== Protein content of human stem cell-derived induced neurons at day 20 (rows 1–552 of 6073) ==

Human H9 embryonic stem cells were converted into induced neurons by inducible NGN2 expression and harvested on day 20 of differentiation. Whole-cell lysates were quantified by isobaric-tag mass spectrometry. These wild-type neurons were the reference for knockouts of autophagy and ER-phagy genes at a later stage of maturation.

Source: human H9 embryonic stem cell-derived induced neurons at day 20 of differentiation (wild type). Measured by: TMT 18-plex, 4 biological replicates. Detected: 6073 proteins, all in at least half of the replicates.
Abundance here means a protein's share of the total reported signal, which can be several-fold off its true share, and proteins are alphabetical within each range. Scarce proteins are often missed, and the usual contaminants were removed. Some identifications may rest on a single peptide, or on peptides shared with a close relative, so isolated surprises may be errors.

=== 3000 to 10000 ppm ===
Gene	Protein name
ARHGDIA	Rho GDP-dissociation inhibitor 1
CCT2	T-complex protein 1 subunit beta
CFL1	Cofilin-1
COX4I1	Cytochrome c oxidase subunit 4 isoform 1, mitochondrial
GAPDH	Glyceraldehyde-3-phosphate dehydrogenase
H2BC18	Histone H2B type 2-F
HNRNPM	Heterogeneous nuclear ribonucleoprotein M
HSP90AA1	Heat shock protein HSP 90-alpha
INA	Alpha-internexin
MAP1B	Microtubule-associated protein 1B
MAPT	Microtubule-associated protein tau
NCL	Nucleolin
NEFL	Neurofilament light polypeptide
PRDX2	Peroxiredoxin-2
RPL15	Large ribosomal subunit protein eL15
STIP1	Stress-induced-phosphoprotein 1
STMN1	Stathmin
TUBA1A	Tubulin alpha-1A chain
TUBB2A	Tubulin beta-2A chain

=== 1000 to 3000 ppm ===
Gene	Protein name
AARS1	Alanine--tRNA ligase, cytoplasmic
ACO2	Aconitate hydratase, mitochondrial
ACTC1	Actin, alpha cardiac muscle 1
ADAR	Double-stranded RNA-specific adenosine deaminase
AK1	Adenylate kinase isoenzyme 1
AKAP12	A-kinase anchor protein 12
ARPC2	Actin-related protein 2/3 complex subunit 2
ATP1A3	Sodium/potassium-transporting ATPase subunit alpha-3
ATP5F1A	ATP synthase F(1) complex subunit alpha, mitochondrial
ATP5F1B	ATP synthase F(1) complex subunit beta, mitochondrial
BASP1	Brain acid soluble protein 1
CKAP4	Cytoskeleton-associated protein 4
COPA	Coatomer subunit alpha
COTL1	Coactosin-like protein
CSE1L	Exportin-2
DDX17	Probable ATP-dependent RNA helicase DDX17
DHX9	ATP-dependent RNA helicase A
DYNC1H1	Cytoplasmic dynein 1 heavy chain 1
EEF1A2	Elongation factor 1-alpha 2
EEF2	Elongation factor 2
EIF4A2	Eukaryotic initiation factor 4A-II
EIF4G2	Eukaryotic translation initiation factor 4 gamma 2
ELMOD2	ELMO domain-containing protein 2
EPB41L3	Band 4.1-like protein 3
EPRS1	Bifunctional glutamate/proline--tRNA ligase
FKBP7	Peptidyl-prolyl cis-trans isomerase FKBP7
GLOD4	Glyoxalase domain-containing protein 4
GPRIN1	G protein-regulated inducer of neurite outgrowth 1
H2AX	Histone H2AX
HDAC2	Histone deacetylase 2
HK1	Hexokinase-1
HNRNPA2B1	Heterogeneous nuclear ribonucleoproteins A2/B1
HNRNPAB	Heterogeneous nuclear ribonucleoprotein A/B
HNRNPDL	Heterogeneous nuclear ribonucleoprotein D-like
HNRNPK	Heterogeneous nuclear ribonucleoprotein K
HNRNPU	Heterogeneous nuclear ribonucleoprotein U
HSP90AB1	Heat shock protein HSP 90-beta
HSP90B1	Endoplasmin
HSPA1A	HSP71_HUMAN Heat shock 70 kDa protein 1A/1B
HSPE1	10 kDa heat shock protein, mitochondrial
KLC1	Kinesin light chain 1
LMAN1	Protein ERGIC-53
LMNB1	Lamin-B1
MAP2	Microtubule-associated protein 2
MAT2A	S-adenosylmethionine synthase isoform type-2
MATR3	Matrin-3
MDH2	Malate dehydrogenase, mitochondrial
MYH10	Myosin-10
MYH9	Myosin-9
NCAM1	Neural cell adhesion molecule 1
NDUFV2	NADH dehydrogenase [ubiquinone] flavoprotein 2, mitochondrial
NEFM	Neurofilament medium polypeptide
NEO1	Neogenin
NONO	Non-POU domain-containing octamer-binding protein
NPEPPS	Puromycin-sensitive aminopeptidase
NPM1	Nucleophosmin
PAFAH1B3	Platelet-activating factor acetylhydrolase IB subunit alpha1
PARP1	Poly [ADP-ribose] polymerase 1
PGK1	Phosphoglycerate kinase 1
PHB2	Prohibitin-2
PHPT1	14 kDa phosphohistidine phosphatase
PKM	Pyruvate kinase PKM
PPIA	Peptidyl-prolyl cis-trans isomerase A
PPIF	Peptidyl-prolyl cis-trans isomerase F, mitochondrial
PRDX5	Peroxiredoxin-5, mitochondrial
PRKAR2A	cAMP-dependent protein kinase type II-alpha regulatory subunit
PSMD2	26S proteasome non-ATPase regulatory subunit 2
PSMD3	26S proteasome non-ATPase regulatory subunit 3
PTPN1	Tyrosine-protein phosphatase non-receptor type 1
PYGB	Glycogen phosphorylase, brain form
RAB1A	Ras-related protein Rab-1A
RAB5B	Ras-related protein Rab-5B
RACK1	Small ribosomal subunit protein RACK1
RAN	GTP-binding nuclear protein Ran
RANBP1	Ran-specific GTPase-activating protein
RARS1	Arginine--tRNA ligase, cytoplasmic
RBM8A	RNA-binding protein 8A
RBMX	RNA-binding motif protein, X chromosome
RCN1	Reticulocalbin-1
RO60	RNA-binding protein RO60
RPL3	Large ribosomal subunit protein uL3
RPL31	Large ribosomal subunit protein eL31
RPN1	Dolichyl-diphosphooligosaccharide--protein glycosyltransferase subunit 1
RTN4	Reticulon-4
RUVBL1	RuvB-like 1
SEPTIN7	Septin-7
SEPTIN9	Septin-9
SERBP1	SERPINE1 mRNA-binding protein 1
SF3B3	Splicing factor 3B subunit 3
SNCG	Gamma-synuclein
SNRPD3	Small nuclear ribonucleoprotein Sm D3
SPTAN1	Spectrin alpha chain, non-erythrocytic 1
SRSF1	Serine/arginine-rich splicing factor 1
SRSF2	Serine/arginine-rich splicing factor 2
SSB	Lupus La protein
STRAP	Serine-threonine kinase receptor-associated protein
STXBP1	Syntaxin-binding protein 1
SUCLG1	Succinate--CoA ligase [ADP/GDP-forming] subunit alpha, mitochondrial
TBCB	Tubulin-folding cofactor B
TPI1	Triosephosphate isomerase
TUBB3	Tubulin beta-3 chain
UBA1	Ubiquitin-like modifier-activating enzyme 1
UBE2N	Ubiquitin-conjugating enzyme E2 N
UCHL1	Ubiquitin carboxyl-terminal hydrolase isozyme L1
VCP	Transitional endoplasmic reticulum ATPase
VIM	Vimentin
WDR1	WD repeat-containing protein 1
XRCC6	X-ray repair cross-complementing protein 6
YWHAB	14-3-3 protein beta/alpha

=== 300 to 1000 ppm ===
Gene name	Protein
ACAT1	Acetyl-CoA acetyltransferase, mitochondrial
ACAT2	Acetyl-CoA acetyltransferase, cytosolic
ACIN1	Apoptotic chromatin condensation inducer in the nucleus
ACLY	ATP-citrate synthase
ACOT7	Cytosolic acyl coenzyme A thioester hydrolase
ACTB	Actin, cytoplasmic 1
ACTN1	Alpha-actinin-1
ACTN4	Alpha-actinin-4
ACTR3	Actin-related protein 3
ADD1	Alpha-adducin
ADNP	Activity-dependent neuroprotector homeobox protein
AFAP1	Actin filament-associated protein 1
AFDN	Afadin
AK3	GTP:AMP phosphotransferase AK3, mitochondrial
AKR1A1	Aldo-keto reductase family 1 member A1
ALDH5A1	Succinate-semialdehyde dehydrogenase, mitochondrial
ALDH7A1	Alpha-aminoadipic semialdehyde dehydrogenase
AMPH	Amphiphysin
ANK2	Ankyrin-2
ANK3	Ankyrin-3
ANXA5	Annexin A5
ANXA6	Annexin A6
AP2A1	AP-2 complex subunit alpha-1
AP2M1	AP-2 complex subunit mu
ARHGAP1	Rho GTPase-activating protein 1
ARPC3	Actin-related protein 2/3 complex subunit 3
ASAP1	Arf-GAP with SH3 domain, ANK repeat and PH domain-containing protein 1
ATAT1	Alpha-tubulin N-acetyltransferase 1
ATP1A1	Sodium/potassium-transporting ATPase subunit alpha-1
ATP1B1	Sodium/potassium-transporting ATPase subunit beta-1
ATP2B1	Plasma membrane calcium-transporting ATPase 1
ATP5F1C	ATP synthase F(1) complex subunit gamma, mitochondrial
ATP5IF1	ATPase inhibitor, mitochondrial
ATP5PB	ATP synthase peripheral stalk subunit b, mitochondrial
ATP6V1A	V-type proton ATPase catalytic subunit A
ATP6V1B2	V-type proton ATPase subunit B, brain isoform
ATP6V1E1	V-type proton ATPase subunit E 1
BCAP31	B-cell receptor-associated protein 31
BPHL	Serine hydrolase BPHL
BSG	Basigin
BZW1	eIF5-mimic protein 2
BZW2	eIF5-mimic protein 1
CALR	Calreticulin
CALU	Calumenin
CANX	Calnexin
CAP1	Adenylyl cyclase-associated protein 1
CAPZB	F-actin-capping protein subunit beta
CARS1	Cysteine--tRNA ligase, cytoplasmic
CASK	Peripheral plasma membrane protein CASK
CCAR2	Cell cycle and apoptosis regulator protein 2
CCDC88A	Girdin
CCT4	T-complex protein 1 subunit delta
CCT5	T-complex protein 1 subunit epsilon
CCT6A	T-complex protein 1 subunit zeta
CCT7	T-complex protein 1 subunit eta
CCT8	T-complex protein 1 subunit theta
CDC42BPB	Serine/threonine-protein kinase MRCK beta
CEP170	Centrosomal protein of 170 kDa
CHCHD3	MICOS complex subunit MIC19
CHD4	Chromodomain-helicase-DNA-binding protein 4
CKAP5	Cytoskeleton-associated protein 5
CLASP2	CLIP-associating protein 2
CLIC4	Chloride intracellular channel protein 4
CLN5	Bis(monoacylglycero)phosphate synthase CLN5
CLTC	Clathrin heavy chain 1
CNDP2	Cytosolic non-specific dipeptidase
CNN3	Calponin-3
CORO1A	Coronin-1A
CORO1B	Coronin-1B
CORO1C	Coronin-1C
CPE	Carboxypeptidase E
CRKL	Crk-like protein
CRMP1	Dihydropyrimidinase-related protein 1
CS	Citrate synthase, mitochondrial
CTNNA1	Catenin alpha-1
CTNNA2	Catenin alpha-2
CTPS1	CTP synthase 1
CTTN	Src substrate cortactin
CUL3	Cullin-3
CYB5R1	NADH-cytochrome b5 reductase 1
DBN1	Drebrin
DCHS1	Protocadherin-16
DCTN1	Dynactin subunit 1
DCTN3	Dynactin subunit 3
DCX	Neuronal migration protein doublecortin
DDAH1	N(G),N(G)-dimethylarginine dimethylaminohydrolase 1
DDB1	DNA damage-binding protein 1
DDX18	ATP-dependent RNA helicase DDX18
DDX39B	Spliceosome RNA helicase DDX39B
DDX46	Probable ATP-dependent RNA helicase DDX46
DDX5	Probable ATP-dependent RNA helicase DDX5
DDX6	Probable ATP-dependent RNA helicase DDX6
DECR1	2,4-dienoyl-CoA reductase [(3E)-enoyl-CoA-producing], mitochondrial
DHX15	ATP-dependent RNA helicase DHX15
DLD	Dihydrolipoyl dehydrogenase, mitochondrial
DLGAP4	Disks large-associated protein 4
DLST	Dihydrolipoyllysine-residue succinyltransferase component of 2-oxoglutarate dehydrogenase complex, mitochondrial
DNAJA1	DnaJ homolog subfamily A member 1
DNAJC19	Mitochondrial import inner membrane translocase subunit TIM14
DNAJC8	DnaJ homolog subfamily C member 8
DNM1L	Dynamin-1-like protein
DNM2	Dynamin-2
DOCK7	Dedicator of cytokinesis protein 7
DPYSL2	Dihydropyrimidinase-related protein 2
DPYSL5	Dihydropyrimidinase-related protein 5
DST	Dystonin
DYNC1LI1	Cytoplasmic dynein 1 light intermediate chain 1
EDC4	Enhancer of mRNA-decapping protein 4
EDIL3	EGF-like repeat and discoidin I-like domain-containing protein 3
EEA1	Early endosome antigen 1
EEF1B2	Elongation factor 1-beta
EEF1D	Elongation factor 1-delta
EEF1G	Elongation factor 1-gamma
EHD3	EH domain-containing protein 3
EIF2S1	Eukaryotic translation initiation factor 2 subunit 1
EIF3A	Eukaryotic translation initiation factor 3 subunit A
EIF3L	Eukaryotic translation initiation factor 3 subunit L
EIF4A3	Eukaryotic initiation factor 4A-III
EIF5A	Eukaryotic translation initiation factor 5A-1
ENO1	Alpha-enolase
EPB41L1	Band 4.1-like protein 1
ERH	Enhancer of rudimentary homolog
EWSR1	RNA-binding protein EWS
EXOC5	Exocyst complex component 5
EXOC7	Exocyst complex component 7
EZR	Ezrin
FABP3	Fatty acid-binding protein, heart
FAM107B	Protein FAM107B
FARSB	Phenylalanine--tRNA ligase beta subunit
FASN	Fatty acid synthase
FAT3	Protocadherin Fat 3
FDPS	Farnesyl pyrophosphate synthase
FEN1	Flap endonuclease 1
FH	Fumarate hydratase, mitochondrial
FKBP3	Peptidyl-prolyl cis-trans isomerase FKBP3
FLNC	Filamin-C
FSCN1	Fascin
FXR2	RNA-binding protein FXR2
GABARAPL2	Gamma-aminobutyric acid receptor-associated protein-like 2
GANAB	Neutral alpha-glucosidase AB
GAP43	Neuromodulin
GDAP1	Ganglioside-induced differentiation-associated protein 1
GDAP1L1	Ganglioside-induced differentiation-associated protein 1-like 1
GDI1	Rab GDP dissociation inhibitor alpha
GDI2	Rab GDP dissociation inhibitor beta
GFM1	Elongation factor G, mitochondrial
GGH	Gamma-glutamyl hydrolase
GLS	Glutaminase kidney isoform, mitochondrial
GNAI2	Guanine nucleotide-binding protein G(i) subunit alpha-2
GNB2	Guanine nucleotide-binding protein G(I)/G(S)/G(T) subunit beta-2
GOLGA5	Golgin subfamily A member 5
GOT2	Aspartate aminotransferase, mitochondrial
GPI	Glucose-6-phosphate isomerase
GRB2	Growth factor receptor-bound protein 2
GRIPAP1	GRIP1-associated protein 1
GSTM2	Glutathione S-transferase Mu 2
GTF2I	General transcription factor II-I
H3C1	Histone H3.1
H4C1	Histone H4
HADH	Hydroxyacyl-coenzyme A dehydrogenase, mitochondrial
HDLBP	Vigilin
HINT2	Adenosine 5'-monophosphoramidase HINT2
HMGA1	High mobility group protein HMG-I/HMG-Y
HMGCS1	Hydroxymethylglutaryl-CoA synthase, cytoplasmic
HMGN1	Non-histone chromosomal protein HMG-14
HNRNPA0	Heterogeneous nuclear ribonucleoprotein A0
HNRNPA3	Heterogeneous nuclear ribonucleoprotein A3
HNRNPL	Heterogeneous nuclear ribonucleoprotein L
HNRNPR	Heterogeneous nuclear ribonucleoprotein R
HOMER3	Homer protein homolog 3
HSPA4	Heat shock 70 kDa protein 4
HSPA5	Endoplasmic reticulum chaperone BiP
HSPA8	Heat shock cognate 71 kDa protein
HSPA9	Stress-70 protein, mitochondrial
HSPD1	60 kDa heat shock protein, mitochondrial
HSPH1	Heat shock protein 105 kDa
HTATSF1	17S U2 SnRNP complex component HTATSF1
HYOU1	Hypoxia up-regulated protein 1
IARS1	Isoleucine--tRNA ligase, cytoplasmic
IDH1	Isocitrate dehydrogenase [NADP] cytoplasmic
IDH2	Isocitrate dehydrogenase [NADP], mitochondrial
IDH3B	Isocitrate dehydrogenase [NAD] subunit beta, mitochondrial
IGF2BP1	Insulin-like growth factor 2 mRNA-binding protein 1
IGF2BP3	Insulin-like growth factor 2 mRNA-binding protein 3
IGF2R	Cation-independent mannose-6-phosphate receptor
ILF2	Interleukin enhancer-binding factor 2
ILF3	Interleukin enhancer-binding factor 3
IMMT	MICOS complex subunit MIC60
IMPDH2	Inosine-5'-monophosphate dehydrogenase 2
ITGA7	Integrin alpha-7
ITGB1	Integrin beta-1
KHSRP	Far upstream element-binding protein 2
KIF5A	Kinesin heavy chain isoform 5A
KIF5B	Kinesin-1 heavy chain
KIF5C	Kinesin heavy chain isoform 5C
KLC2	Kinesin light chain 2
KPNB1	Importin subunit beta-1
L1CAM	Neural cell adhesion molecule L1
LAMA1	Laminin subunit alpha-1
LAMB1	Laminin subunit beta-1
LAMC1	Laminin subunit gamma-1
LARP1	La-related protein 1
LARS2	Leucine--tRNA ligase, mitochondrial
LDHB	L-lactate dehydrogenase B chain
LIMA1	LIM domain and actin-binding protein 1
LMNB2	J9JID7_HUMAN Lamin B2, isoform CRA_a
LRP1	Prolow-density lipoprotein receptor-related protein 1
LRPPRC	Leucine-rich PPR motif-containing protein, mitochondrial
LRRC40	Leucine-rich repeat-containing protein 40
LUC7L2	Putative RNA-binding protein Luc7-like 2
MACF1	Microtubule-actin cross-linking factor 1, isoforms 1/2/3/4/5
MAP1A	Microtubule-associated protein 1A
MAP1LC3A	Microtubule-associated protein 1 light chain 3 alpha
MAP4	Microtubule-associated protein 4
MAP7D1	MAP7 domain-containing protein 1
MAPK8IP3	C-Jun-amino-terminal kinase-interacting protein 3
MAPRE1	Microtubule-associated protein RP/EB family member 1
MAPRE2	Microtubule-associated protein RP/EB family member 2
MDH1	Malate dehydrogenase, cytoplasmic
MMAB	Corrinoid adenosyltransferase MMAB
MPP2	MAGUK p55 subfamily member 2
MTHFD1	C-1-tetrahydrofolate synthase, cytoplasmic
MXRA7	Matrix-remodeling-associated protein 7
MYEF2	Myelin expression factor 2
MYO18A	Unconventional myosin-XVIIIa
MYO6	Unconventional myosin-VI
NAA15	N-alpha-acetyltransferase 15, NatA auxiliary subunit
NANS	N-acetylneuraminate-9-phosphate synthase
NARS1	Asparagine--tRNA ligase, cytoplasmic
NASP	Nuclear autoantigenic sperm protein
NCKAP1	Nck-associated protein 1
NDUFAB1	Acyl carrier protein, mitochondrial
NDUFS1	NADH-ubiquinone oxidoreductase 75 kDa subunit, mitochondrial
NDUFS3	NADH dehydrogenase [ubiquinone] iron-sulfur protein 3, mitochondrial
NES	Nestin
NME2	Nucleoside diphosphate kinase B
NNT	NAD(P) transhydrogenase, mitochondrial
NOMO2	BOS complex subunit NOMO2
NOP58	Nucleolar protein 58
NOVA2	RNA-binding protein Nova-2
NPLOC4	Nuclear protein localization protein 4 homolog
NSF	Vesicle-fusing ATPase
NUCB1	Nucleobindin-1
NUCKS1	Nuclear ubiquitous casein and cyclin-dependent kinase substrate 1
NUDC	Nuclear migration protein nudC
OLA1	Obg-like ATPase 1
OSBPL8	Oxysterol-binding protein-related protein 8
OXSR1	Serine/threonine-protein kinase OSR1
P4HB	Protein disulfide-isomerase
PA2G4	Proliferation-associated protein 2G4
PABPC4	Polyadenylate-binding protein 4
PARK7	Parkinson disease protein 7
PBDC1	Protein PBDC1
PC	Pyruvate carboxylase, mitochondrial
PDAP1	28 kDa heat- and acid-stable phosphoprotein
PDCD6IP	Programmed cell death 6-interacting protein
PDHA1	Pyruvate dehydrogenase E1 component subunit alpha, somatic form, mitochondrial
PDIA6	Protein disulfide-isomerase A6
PDLIM3	PDZ and LIM domain protein 3
PDPK1	3-phosphoinositide-dependent protein kinase 1
PEBP1	Phosphatidylethanolamine-binding protein 1
PFKM	ATP-dependent 6-phosphofructokinase, muscle type
PGAM1	Phosphoglycerate mutase 1
PGD	6-phosphogluconate dehydrogenase, decarboxylating
PGM2L1	Glucose 1,6-bisphosphate synthase
PHB1	Prohibitin 1
PIP4K2B	Phosphatidylinositol 5-phosphate 4-kinase type-2 beta
PITRM1	Presequence protease, mitochondrial
PLD3	5'-3' exonuclease PLD3
PLPPR3	Phospholipid phosphatase-related protein type 3
PNN	Pinin
PPA1	Inorganic pyrophosphatase
PPA2	Inorganic pyrophosphatase 2, mitochondrial
PPIB	Peptidyl-prolyl cis-trans isomerase B
PPP1R7	Protein phosphatase 1 regulatory subunit 7
PPP2CA	Serine/threonine-protein phosphatase 2A catalytic subunit alpha isoform
PRDX1	Peroxiredoxin-1
PREP	Prolyl endopeptidase
PRKACB	cAMP-dependent protein kinase catalytic subunit beta
PRKCSH	K7ELL7_HUMAN Glucosidase 2 subunit beta
PRKDC	DNA-dependent protein kinase catalytic subunit
PRPF8	Pre-mRNA-processing-splicing factor 8
PRXL2A	Peroxiredoxin-like 2A
PSMA1	Proteasome subunit alpha type-1
PSMA3	Proteasome subunit alpha type-3
PSMA7	Proteasome subunit alpha type-7
PSMC1	26S proteasome regulatory subunit 4
PSMC3	26S proteasome regulatory subunit 6A
PSMD1	26S proteasome non-ATPase regulatory subunit 1
PSMD11	26S proteasome non-ATPase regulatory subunit 11
PSMD12	26S proteasome non-ATPase regulatory subunit 12
PSMD13	26S proteasome non-ATPase regulatory subunit 13
PSMD14	26S proteasome non-ATPase regulatory subunit 14
PTBP1	Polypyrimidine tract-binding protein 1
PUM1	Pumilio homolog 1
RAB10	Ras-related protein Rab-10
RAB11B	Ras-related protein Rab-11B
RAB3GAP1	Rab3 GTPase-activating protein catalytic subunit
RAB8A	Ras-related protein Rab-8A
RAC1	Ras-related C3 botulinum toxin substrate 1
RAD50	DNA repair protein RAD50
RAI14	Ankycorbin
RALY	RNA-binding protein Raly
RANBP2	E3 SUMO-protein ligase RanBP2
RAP1B	Ras-related protein Rap-1b
RBBP4	Histone-binding protein RBBP4
RBM12	RNA-binding protein 12
RBM14	RNA-binding protein 14
RBM26	RNA-binding protein 26
RCN2	Reticulocalbin-2
ROCK1	Rho-associated protein kinase 1
RPL11	Large ribosomal subunit protein uL5
RPL18	Large ribosomal subunit protein eL18
RPL18A	Large ribosomal subunit protein eL20
RPL23A	Large ribosomal subunit protein uL23
RPL36A	Large ribosomal subunit protein eL42
RPL6	Large ribosomal subunit protein eL6
RPL7A	Large ribosomal subunit protein eL8
RPL9	Large ribosomal subunit protein uL6
RPLP0	Large ribosomal subunit protein uL10
RPLP1	Large ribosomal subunit protein P1
RPS11	Small ribosomal subunit protein uS17
RPS16	Small ribosomal subunit protein uS9
RPS19	Small ribosomal subunit protein eS19
RPS24	Small ribosomal subunit protein eS24
RPS25	Small ribosomal subunit protein eS25
RPS3A	Small ribosomal subunit protein eS1
RPS4X	Small ribosomal subunit protein eS4, X isoform
RPS6	Small ribosomal subunit protein eS6
RPS7	Small ribosomal subunit protein eS7
RPSA	Small ribosomal subunit protein uS2
RRBP1	Ribosome-binding protein 1
RTN1	Reticulon-1
RUFY3	Protein RUFY3
SAE1	SUMO-activating enzyme subunit 1
SARS	Q5T5C7_HUMAN Serine--tRNA ligase, cytoplasmic
SBDS	Ribosome maturation protein SBDS
SDF2	Stromal cell-derived factor 2
SEC22B	Vesicle-trafficking protein SEC22b
SEC23A	Protein transport protein Sec23A
SEMA6D	Semaphorin-6D
SEPTIN2	Septin-2
SEPTIN3	Neuronal-specific septin-3
SEPTIN8	Septin-8
SF3A1	Splicing factor 3A subunit 1
SF3A3	Splicing factor 3A subunit 3
SF3B1	Splicing factor 3B subunit 1
SF3B2	Splicing factor 3B subunit 2
SFPQ	Splicing factor, proline- and glutamine-rich
SH3BGRL	Adapter SH3BGRL
SHMT2	Serine hydroxymethyltransferase, mitochondrial
SLC12A2	Solute carrier family 12 member 2
SLC25A24	Mitochondrial adenyl nucleotide antiporter SLC25A24
SLC25A3	Solute carrier family 25 member 3
SLC25A6	ADP/ATP translocase 3
SLK	STE20-like serine/threonine-protein kinase
SMARCA4	SWI/SNF-related matrix-associated actin-dependent regulator of chromatin subfamily A member 4
SMARCA5	SWI/SNF-related matrix-associated actin-dependent regulator of chromatin subfamily A member 5
SMARCC2	SWI/SNF complex subunit SMARCC2
SMC1A	Structural maintenance of chromosomes protein 1A
SMC3	Structural maintenance of chromosomes protein 3
SNRNP200	U5 small nuclear ribonucleoprotein 200 kDa helicase
SNRPC	U1 small nuclear ribonucleoprotein C
SNRPD2	Small nuclear ribonucleoprotein Sm D2
SNRPGP15	Putative small nuclear ribonucleoprotein G-like protein 15
SPECC1L	Cytospin-A
SPTBN1	Spectrin beta chain, non-erythrocytic 1
SPTBN2	Spectrin beta chain, non-erythrocytic 2
SRP68	Signal recognition particle subunit SRP68
SRRT	Serrate RNA effector molecule homolog
SRSF10	Serine/arginine-rich splicing factor 10
SRSF3	Serine/arginine-rich splicing factor 3
SRSF4	Serine/arginine-rich splicing factor 4
SRSF5	Serine/arginine-rich splicing factor 5
STMN2	Stathmin-2
SUCLA2	Succinate--CoA ligase [ADP-forming] subunit beta, mitochondrial
SUGP2	SURP and G-patch domain-containing protein 2
SUPT16H	FACT complex subunit SPT16
TAGLN3	Transgelin-3
TALDO1	Transaldolase
TARS1	Threonine--tRNA ligase 1, cytoplasmic
TBCA	Tubulin-specific chaperone A
TCERG1	Transcription elongation regulator 1
TCOF1	Treacle protein
TCP1	T-complex protein 1 subunit alpha
TECR	Very-long-chain enoyl-CoA reductase
TES	Testin
THRAP3	Thyroid hormone receptor-associated protein 3
THYN1	Thymocyte nuclear protein 1
TJP1	G3V1L9_HUMAN Tight junction protein 1 (Zona occludens 1), isoform CRA_a
TKT	Transketolase
TMOD2	Tropomodulin-2
TNC	Tenascin
TNPO3	Transportin-3
TP53BP1	TP53-binding protein 1
TPM3	Tropomyosin alpha-3 chain
TPR	Nucleoprotein TPR
TRA2B	Transformer-2 protein homolog beta
TRIM28	Transcription intermediary factor 1-beta
TXLNA	Alpha-taxilin
UBA2	SUMO-activating enzyme subunit 2
UBA6	Ubiquitin-like modifier-activating enzyme 6
UBE3A	Ubiquitin-protein ligase E3A
UBTF	Nucleolar transcription factor 1
UGGT1	UDP-glucose:glycoprotein glucosyltransferase 1
UPF1	Regulator of nonsense transcripts 1
VAT1	Synaptic vesicle membrane protein VAT-1 homolog
VBP1	Prefoldin subunit 3
VCL	Vinculin
VDAC2	Non-selective voltage-gated ion channel VDAC2
VDAC3	Non-selective voltage-gated ion channel VDAC3
VGF	Neurosecretory protein VGF
VPS29	Vacuolar protein sorting-associated protein 29
VPS4A	Vacuolar protein sorting-associated protein 4A
WDR82	WD repeat-containing protein 82
XPNPEP1	Xaa-Pro aminopeptidase 1
XRCC5	X-ray repair cross-complementing protein 5
YARS1	Tyrosine--tRNA ligase, cytoplasmic
YLPM1	YLP motif-containing protein 1
YWHAE	14-3-3 protein epsilon
YWHAG	14-3-3 protein gamma
YWHAH	14-3-3 protein eta
YWHAZ	14-3-3 protein zeta/delta
ZMPSTE24	CAAX prenyl protease 1 homolog

Neuronal structural proteins are prominent, including neurofilaments L and M, alpha-internexin, tau, MAP1B, stathmin and syntaxin-binding protein 1. Tubulins, GAPDH, HSP90 and peroxiredoxin-2 are also near the top.